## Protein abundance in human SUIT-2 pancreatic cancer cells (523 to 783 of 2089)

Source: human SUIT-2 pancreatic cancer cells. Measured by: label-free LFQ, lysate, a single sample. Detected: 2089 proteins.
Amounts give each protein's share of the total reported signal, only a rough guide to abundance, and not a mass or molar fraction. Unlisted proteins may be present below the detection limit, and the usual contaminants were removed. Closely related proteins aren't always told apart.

rank	symbol	protein	share (%)
523	TXNDC5	Thioredoxin domain-containing protein 5	0.028
524	ABCE1	ATP-binding cassette sub-family E member 1	0.028
525	RBM14	RNA-binding protein 14	0.028
526	EIF3F	Eukaryotic translation initiation factor 3 subunit F	0.028
527	RAP1B/RAP1BL	Ras-related protein Rap-1b	0.028
528	NT5E	5'-nucleotidase	0.028
529	PSMB7	Proteasome subunit beta type-7	0.028
530	RAD23B	UV excision repair protein RAD23 homolog B	0.028
531	PICALM/SNAP91	Phosphatidylinositol-binding clathrin assembly protein	0.028
532	YWHAH	14-3-3 protein eta	0.028
533	EPHA2/EPHA6/EPHB1/…	Ephrin type-A receptor 2	0.028
534	IGF2BP3	Insulin-like growth factor 2 mRNA-binding protein 3	0.028
535	TARDBP	TAR DNA-binding protein 43	0.027
536	RIC8A	Chaperone Ric-8A	0.027
537	LTA4H	Leukotriene A-4 hydrolase	0.027
538	DPP3	Dipeptidyl peptidase 3	0.027
539	HK1	Hexokinase-1	0.027
540	RAB11B/RAB11A	Ras-related protein Rab-11B	0.026
541	RPL14	Large ribosomal subunit protein eL14	0.026
542	SUGT1	Protein SGT1 homolog	0.026
543	SRSF7	Serine/arginine-rich splicing factor 7	0.026
544	ITGA6	Integrin alpha-6	0.026
545	PPM1G	Protein phosphatase 1G	0.026
546	ATP5PO	ATP synthase peripheral stalk subunit OSCP, mitochondrial	0.026
547	PFN2	Profilin-2	0.026
548	RSL1D1	Ribosomal L1 domain-containing protein 1	0.026
549	SERPINH1	Serpin H1	0.026
550	TUBB6	Tubulin beta-6 chain	0.026
551	ATXN10	Ataxin-10	0.025
552	LUC7L2/FMC1	Putative RNA-binding protein Luc7-like 2	0.025
553	MYH10/CCDC170	Myosin-10	0.025
554	U2AF1/U2AF1L4	Splicing factor U2AF 35 kDa subunit	0.025
555	RPL35	Large ribosomal subunit protein uL29	0.025
556	STAG2/STAG3	Cohesin subunit SA-2	0.025
557	SNRPB/SNRPN	Small nuclear ribonucleoprotein-associated proteins B and B'	0.025
558	CAST	Calpastatin	0.025
559	ETF1	Eukaryotic peptide chain release factor subunit 1	0.025
560	PSMD4	26S proteasome non-ATPase regulatory subunit 4	0.025
561	COX5A	Cytochrome c oxidase subunit 5A, mitochondrial	0.025
562	IDH1	Isocitrate dehydrogenase [NADP] cytoplasmic	0.024
563	CTSD	Cathepsin D	0.024
564	H1-5	Histone H1.5	0.024
565	NOLC1	Nucleolar and coiled-body phosphoprotein 1	0.024
566	DDX1	ATP-dependent RNA helicase DDX1	0.024
567	SNRPF	Small nuclear ribonucleoprotein F	0.024
568	ACTR2	Actin-related protein 2	0.024
569	BUB3	Mitotic checkpoint protein BUB3	0.024
570	TXNDC17	Thioredoxin domain-containing protein 17	0.024
571	DSTN	Destrin	0.024
572	EIF3D	Eukaryotic translation initiation factor 3 subunit D	0.024
573	DNM1L	Dynamin-1-like protein	0.024
574	PSMD3	26S proteasome non-ATPase regulatory subunit 3	0.024
575	LYPLA1	Acyl-protein thioesterase 1	0.024
576	RPL37A/RPL37AP8	Large ribosomal subunit protein eL43	0.024
577	PDHB	Pyruvate dehydrogenase E1 component subunit beta, mitochondrial	0.024
578	APEX1	DNA repair nuclease/redox regulator APEX1	0.024
579	MTPN	Myotrophin	0.023
580	CSDE1	Cold shock domain-containing protein E1	0.023
581	PFDN5	Prefoldin subunit 5	0.023
582	CAVIN2	Caveolae-associated protein 2	0.023
583	AKR1A1	Aldo-keto reductase family 1 member A1	0.023
584	AHNAK2	Protein AHNAK2	0.023
585	CD9	CD9 antigen	0.023
586	SLK	STE20-like serine/threonine-protein kinase	0.023
587	SLIRP	SRA stem-loop-interacting RNA-binding protein, mitochondrial	0.023
588	U2AF2	Splicing factor U2AF 65 kDa subunit	0.023
589	ALDH18A1	Delta-1-pyrroline-5-carboxylate synthase	0.023
590	HSD17B4	Peroxisomal multifunctional enzyme type 2	0.023
591	ESD	S-formylglutathione hydrolase	0.023
592	CDC42	Cell division control protein 42 homolog	0.023
593	MCM7	DNA replication licensing factor MCM7	0.023
594	RANGAP1	Ran GTPase-activating protein 1	0.023
595	VDAC3	Non-selective voltage-gated ion channel VDAC3	0.023
596	G6PD	Glucose-6-phosphate 1-dehydrogenase	0.023
597	SMS	Spermine synthase	0.023
598	RPS24	Small ribosomal subunit protein eS24	0.023
599	ERP29	Endoplasmic reticulum resident protein 29	0.022
600	ADH5	Alcohol dehydrogenase class-3	0.022
601	RAB7A	Ras-related protein Rab-7a	0.022
602	SNU13	NHP2-like protein 1	0.022
603	HNRNPDL	Heterogeneous nuclear ribonucleoprotein D-like	0.022
604	HMGA1	High mobility group protein HMG-I/HMG-Y	0.022
605	RAB6A	Ras-related protein Rab-6A	0.022
606	TPD52L2	Tumor protein D54	0.022
607	A1BG	Alpha-1B-glycoprotein	0.022
608	CRYZ	Quinone oxidoreductase	0.022
609	MYBBP1A	Myb-binding protein 1A	0.022
610	GRPEL1	GrpE protein homolog 1, mitochondrial	0.022
611	PYGL	Glycogen phosphorylase, liver form	0.022
612	GFPT1	Glutamine--fructose-6-phosphate aminotransferase [isomerizing] 1	0.022
613	CMPK1	UMP-CMP kinase	0.022
614	GSS	Glutathione synthetase	0.022
615	FXR1	RNA-binding protein FXR1	0.021
616	BOLA2	BolA-like protein 2	0.021
617	SKP1	S-phase kinase-associated protein 1	0.021
618	TUBA4A	Tubulin alpha-4A chain	0.021
619	MARCKSL1	MARCKS-related protein	0.021
620	MCM2	DNA replication licensing factor MCM2	0.021
621	KHDRBS1/KHDRBS2/KHDRBS3	KH domain-containing, RNA-binding, signal transduction-associated protein 1	0.021
622	ELOB	Elongin-B	0.021
623	MARS1	Methionine--tRNA ligase, cytoplasmic	0.021
624	CAVIN1	Caveolae-associated protein 1	0.021
625	RCN1	Reticulocalbin-1	0.021
626	UQCRC2	Cytochrome b-c1 complex subunit 2, mitochondrial	0.021
627	ALYREF	THO complex subunit 4	0.021
628	HNRNPUL2	Heterogeneous nuclear ribonucleoprotein U-like protein 2	0.021
629	SNRPD3	Small nuclear ribonucleoprotein Sm D3	0.021
630	PSMB3	Proteasome subunit beta type-3	0.021
631	OTUB1	Ubiquitin thioesterase OTUB1	0.021
632	HMGB2	High mobility group protein B2	0.02
633	AKAP12	A-kinase anchor protein 12	0.02
634	VASP	Vasodilator-stimulated phosphoprotein	0.02
635	PRDX4	Peroxiredoxin-4	0.02
636	SNRPE	Small nuclear ribonucleoprotein E	0.02
637	TCOF1	Treacle protein	0.02
638	SARNP	SAP domain-containing ribonucleoprotein	0.02
639	AIFM1	Apoptosis-inducing factor 1, mitochondrial	0.02
640	NCEH1	Neutral cholesterol ester hydrolase 1	0.02
641	ATP2A2/ATP2A1/ATP2A3	Sarcoplasmic/endoplasmic reticulum calcium ATPase 2	0.02
642	DDX46	Probable ATP-dependent RNA helicase DDX46	0.02
643	RPS29	Small ribosomal subunit protein uS14	0.02
644	CORO1B	Coronin-1B	0.02
645	MYO1C	Unconventional myosin-Ic	0.02
646	DCTN2	Dynactin subunit 2	0.019
647	UAP1	UDP-N-acetylhexosamine pyrophosphorylase	0.019
648	RTCB	RNA-splicing ligase RtcB homolog	0.019
649	SF3A1	Splicing factor 3A subunit 1	0.019
650	CDV3	Protein CDV3 homolog	0.019
651	LRRFIP1	Leucine-rich repeat flightless-interacting protein 1	0.019
652	DYNLL1	Dynein light chain 1, cytoplasmic	0.019
653	REXO2	Oligoribonuclease, mitochondrial	0.019
654	TES	Testin	0.019
655	MCM4/MCM8	DNA replication licensing factor MCM4	0.019
656	SLC7A5/SLC7A7/SLC7A6	Large neutral amino acids transporter small subunit 1	0.019
657	PSMD6	26S proteasome non-ATPase regulatory subunit 6	0.019
658	ELOC	Elongin-C	0.019
659	ACTR1A	Alpha-centractin	0.019
660	LGALS3	Galectin-3	0.019
661	COL6A3	Collagen alpha-3(VI) chain	0.019
662	ATP5PD	ATP synthase peripheral stalk subunit d, mitochondrial	0.019
663	DHX15	ATP-dependent RNA helicase DHX15	0.019
664	NAP1L4	Nucleosome assembly protein 1-like 4	0.019
665	TUBA1C	Tubulin alpha-1C chain	0.019
666	NUP93	Nuclear pore complex protein Nup93	0.019
667	B2M	Beta-2-microglobulin	0.019
668	SMC4	Structural maintenance of chromosomes protein 4	0.019
669	DIAPH1	Protein diaphanous homolog 1	0.019
670	ARPC1B	Actin-related protein 2/3 complex subunit 1B	0.018
671	LRRC59	Leucine-rich repeat-containing protein 59	0.018
672	FKBP1A	Peptidyl-prolyl cis-trans isomerase FKBP1A	0.018
673	HSPA4L	Heat shock 70 kDa protein 4L	0.018
674	EIF3H	Eukaryotic translation initiation factor 3 subunit H	0.018
675	EIF3G	Eukaryotic translation initiation factor 3 subunit G	0.018
676	NAA15/NAA16	N-alpha-acetyltransferase 15, NatA auxiliary subunit	0.018
677	SFXN1	Sideroflexin-1	0.018
678	KPNA4	Importin subunit alpha-3	0.018
679	KLC1	Kinesin light chain 1	0.018
680	AKR1C1/AKR1C4	Aldo-keto reductase family 1 member C1	0.018
681	ZYX	Zyxin	0.018
682	ADK	Adenosine kinase	0.018
683	PSMD14	26S proteasome non-ATPase regulatory subunit 14	0.018
684	DLST	Dihydrolipoyllysine-residue succinyltransferase component of 2-oxoglutarate dehydrogenase complex, mitochondrial	0.018
685	SARS1	Serine--tRNA ligase, cytoplasmic	0.018
686	STOML2	Stomatin-like protein 2, mitochondrial	0.018
687	LAMP1	Lysosome-associated membrane glycoprotein 1	0.018
688	UGP2	UTP--glucose-1-phosphate uridylyltransferase	0.018
689	ACOT7/ACOT7L	Cytosolic acyl coenzyme A thioester hydrolase	0.018
690	NUDCD1	NudC domain-containing protein 1	0.018
691	RBM8A	RNA-binding protein 8A	0.018
692	NES	Nestin	0.018
693	ACADVL	Very long-chain specific acyl-CoA dehydrogenase, mitochondrial	0.018
694	EIF5	Eukaryotic translation initiation factor 5	0.018
695	UBE2K	Ubiquitin-conjugating enzyme E2 K	0.018
696	SF1	Splicing factor 1	0.017
697	EIF5B	Eukaryotic translation initiation factor 5B	0.017
698	TPP2	Tripeptidyl-peptidase 2	0.017
699	GNAI2/GNAO1/GNAT1/…	Guanine nucleotide-binding protein G(i) subunit alpha-2	0.017
700	PARP1	Poly [ADP-ribose] polymerase 1	0.017
701	NSFL1C	NSFL1 cofactor p47	0.017
702	COX5B	Cytochrome c oxidase subunit 5B, mitochondrial	0.017
703	VBP1	Prefoldin subunit 3	0.017
704	SMC3	Structural maintenance of chromosomes protein 3	0.017
705	TWF1	Twinfilin-1	0.017
706	ETFB	Electron transfer flavoprotein subunit beta	0.017
707	DEK	Protein DEK	0.017
708	SAR1A	Small COPII coat GTPase SAR1A	0.017
709	COX6B1	Cytochrome c oxidase subunit 6B1	0.017
710	DYNC1I2	Cytoplasmic dynein 1 intermediate chain 2	0.017
711	BLVRA	Biliverdin reductase A	0.017
712	RCC1	Regulator of chromosome condensation	0.017
713	TPR	Nucleoprotein TPR	0.017
714	THRAP3	Thyroid hormone receptor-associated protein 3	0.017
715	NARS1	Asparagine--tRNA ligase, cytoplasmic	0.017
716	RAB2A/RAB2B	Ras-related protein Rab-2A	0.017
717	TRIM25	E3 ubiquitin/ISG15 ligase TRIM25	0.017
718	SF3A3	Splicing factor 3A subunit 3	0.017
719	UBAP2L	Ubiquitin-associated protein 2-like	0.017
720	SCRN1	Secernin-1	0.016
721	SAFB	Scaffold attachment factor B1	0.016
722	FBL	rRNA 2'-O-methyltransferase fibrillarin	0.016
723	ACAA2	3-ketoacyl-CoA thiolase, mitochondrial	0.016
724	ALDH1A3	Retinaldehyde dehydrogenase 3	0.016
725	UBA6	Ubiquitin-like modifier-activating enzyme 6	0.016
726	MRPL12	Large ribosomal subunit protein bL12m	0.016
727	NNT	NAD(P) transhydrogenase, mitochondrial	0.016
728	FH	Fumarate hydratase, mitochondrial	0.016
729	PGM1	Phosphoglucomutase-1	0.016
730	SRP9	Signal recognition particle 9 kDa protein	0.016
731	QARS1	Glutamine--tRNA ligase	0.016
732	GNB1/GNB3	Guanine nucleotide-binding protein G(I)/G(S)/G(T) subunit beta-1	0.016
733	ITPRID2	Protein ITPRID2	0.016
734	USO1/DENND4C	General vesicular transport factor p115	0.016
735	NIBAN2	Protein Niban 2	0.016
736	RDX	Radixin	0.016
737	PLS1	Plastin-1	0.016
738	RBM3	RNA-binding protein 3	0.016
739	CPNE1	Copine-1	0.016
740	DTYMK	Thymidylate kinase	0.016
741	TAF15	TATA-binding protein-associated factor 2N	0.016
742	ARPC4	Actin-related protein 2/3 complex subunit 4	0.016
743	NUDT21	Cleavage and polyadenylation specificity factor subunit 5	0.016
744	PDCD6	Programmed cell death protein 6	0.016
745	SRM	Spermidine synthase	0.016
746	ALDH7A1	Alpha-aminoadipic semialdehyde dehydrogenase	0.016
747	PRKAR2A	cAMP-dependent protein kinase type II-alpha regulatory subunit	0.016
748	SPATS2L	SPATS2-like protein	0.015
749	EML4	Echinoderm microtubule-associated protein-like 4	0.015
750	FEN1	Flap endonuclease 1	0.015
751	PRMT5	Protein arginine N-methyltransferase 5	0.015
752	ITGA2	Integrin alpha-2	0.015
753	EIF1AX/EIF1AY	Eukaryotic translation initiation factor 1A, X-chromosomal	0.015
754	EIF4G2	Eukaryotic translation initiation factor 4 gamma 2	0.015
755	SNRPA1	U2 small nuclear ribonucleoprotein A'	0.015
756	RNPEP	Aminopeptidase B	0.015
757	EIF3J	Eukaryotic translation initiation factor 3 subunit J	0.015
758	TJP1	Tight junction protein 1	0.015
759	HPCAL1/HPCA/NCALD	Hippocalcin-like protein 1	0.015
760	PSMD7	26S proteasome non-ATPase regulatory subunit 7	0.015
761	SNRPG/SNRPGP15	Small nuclear ribonucleoprotein G	0.015
762	CHORDC1	Cysteine and histidine-rich domain-containing protein 1	0.015
763	ACO2	Aconitate hydratase, mitochondrial	0.015
764	ATAD3A/ATAD3C	ATPase family AAA domain-containing protein 3A	0.015
765	SLC1A5	Neutral amino acid transporter B(0)	0.015
766	DLAT	Dihydrolipoyllysine-residue acetyltransferase component of pyruvate dehydrogenase complex, mitochondrial	0.015
767	ATP5F1D	ATP synthase F(1) complex subunit delta, mitochondrial	0.015
768	COX4I1	Cytochrome c oxidase subunit 4 isoform 1, mitochondrial	0.015
769	GLS	Glutaminase kidney isoform, mitochondrial	0.015
770	TPM2	Tropomyosin beta chain	0.015
771	NPC1	NPC intracellular cholesterol transporter 1	0.015
772	PAWR	PRKC apoptosis WT1 regulator protein	0.015
773	AP2A1	AP-2 complex subunit alpha-1	0.015
774	ATP5PB	ATP synthase peripheral stalk subunit b, mitochondrial	0.015
775	EFHD2/EFHD1	EF-hand domain-containing protein D2	0.015
776	S100A13	Protein S100-A13	0.015
777	UBE2D3/UBE2D2	Ubiquitin-conjugating enzyme E2 D3	0.015
778	PXN	Paxillin	0.015
779	DNAJC9	DnaJ homolog subfamily C member 9	0.015
780	PABPC4/PABPC4L	Polyadenylate-binding protein 4	0.014
781	ANP32E	Acidic leucine-rich nuclear phosphoprotein 32 family member E	0.014
782	DUT	Deoxyuridine 5'-triphosphate nucleotidohydrolase, mitochondrial	0.014
783	FKBP3	Peptidyl-prolyl cis-trans isomerase FKBP3	0.014